# Protein MSO1 (MSO1) in Saccharomyces cerevisiae

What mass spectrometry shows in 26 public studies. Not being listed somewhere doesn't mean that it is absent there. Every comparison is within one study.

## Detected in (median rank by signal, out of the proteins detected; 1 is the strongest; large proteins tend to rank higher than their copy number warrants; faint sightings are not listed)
  cultured cells; #2300 of 3900 (20 studies, middle half 1900 to 2400)

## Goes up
  prior heat shock vs no heat shock, 1 h glucose starvation [haploid Saccharomyces cerevisiae cells grown in SCD medium]: 1.7x (n=4)
  prior heat shock vs no heat shock, 20 h glucose starvation [haploid Saccharomyces cerevisiae cells grown in SCD medium]: 1.9x (n=4)
  37 °C vs 23 °C in wild type [mitochondria isolated from Saccharomyces cerevisiae YPH499 cells]: 1.8x (n=4)

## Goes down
  desiccated and rehydrated soluble fraction vs total lysate [clarified lysate of Saccharomyces cerevisiae BY4742 cells from log-phase culture]: 1.6x (n=3)

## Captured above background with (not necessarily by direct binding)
  DestniID-Odc1 proximity labeling vs empty-vector control [streptavidin pull-downs of desthiobiotin-labeled proteins from Saccharomyces cerevisiae cells]: 3.2x (n=3)

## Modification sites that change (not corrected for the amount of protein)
  S100 phosphorylation (P53604): heat shock vs exponential growth, both untreated [Saccharomyces cerevisiae cells grown in SD medium]: 3.2x lower (n=3)
  S100 phosphorylation (P53604): nitrogen starvation vs exponential growth, wild type [Saccharomyces cerevisiae wild-type cells grown in synthetic dextrose complete medium]: 1.7x higher (n=6)
  S110 phosphorylation (P53604): starvation vs exponential growth [Saccharomyces cerevisiae BY4741 cells]: 1.9x lower (n=2)
  S111 phosphorylation (P53604): nitrogen starvation vs exponential growth, wild type [Saccharomyces cerevisiae wild-type cells grown in synthetic dextrose complete medium]: 1.9x higher (n=6)
  S154 phosphorylation (P53604): 8 days of starvation vs exponential growth, both untreated [Saccharomyces cerevisiae cells grown in SD medium]: quantified only in day 8 untreated (n=3)
  T148 phosphorylation (P53604): nitrogen starvation vs exponential growth, wild type [Saccharomyces cerevisiae wild-type cells grown in synthetic dextrose complete medium]: 2.5x lower (n=6)
  T174 phosphorylation (P53604): nocodazole mitotic arrest (90 min) vs early S-phase (30 min) after release from G1 [W303 Saccharomyces cerevisiae cells synchronized in G1 with alpha factor and released]: 1.9x higher (n=3)